# Central carbon metabolites in human HTR-8/SVneo trophoblast cells after 12 hours of DCVC

Human HTR-8/SVneo extravillous trophoblast cells were treated for 12 hours with 20 µM S-(1,2-dichlorovinyl)-L-cysteine (DCVC) and compared with cells kept in medium for the same time. DCVC is a trichloroethylene metabolite that is converted inside cells to reactive species and is known to cause mitochondrial dysfunction and oxidative stress. A targeted panel of energy and central carbon metabolites was quantified.

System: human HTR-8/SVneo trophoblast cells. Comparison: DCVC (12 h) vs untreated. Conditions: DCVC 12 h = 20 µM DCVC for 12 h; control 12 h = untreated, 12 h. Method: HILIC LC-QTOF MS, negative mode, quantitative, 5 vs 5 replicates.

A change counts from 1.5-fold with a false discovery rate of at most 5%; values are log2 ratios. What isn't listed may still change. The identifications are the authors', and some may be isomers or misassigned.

Of 26 compounds tested, 8 were higher and none lower in “DCVC 12 h” than in “control 12 h”.

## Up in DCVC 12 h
- AMP | +1.8, 5/5 agree
- GMP | +1.4, 5/5 agree
- GDP | +1.4, 5/5 agree
- Fructose 6-phosphate or Glucose 6-phosphate | +1.3, 5/5 agree
- Acetyl-CoA | +1.3, 5/5 agree
- ADP | +1.2, 5/5 agree
- Glyceraldehyde 3-phosphate | +1.0, 5/5 agree
- Glycerol 3-phosphate | +0.6, 5/5 agree

AMP, GMP, ADP and GDP all increase, consistent with a falling energy charge. Hexose phosphates, glyceraldehyde 3-phosphate, glycerol 3-phosphate and acetyl-CoA rise as well, pointing to altered glycolytic flux.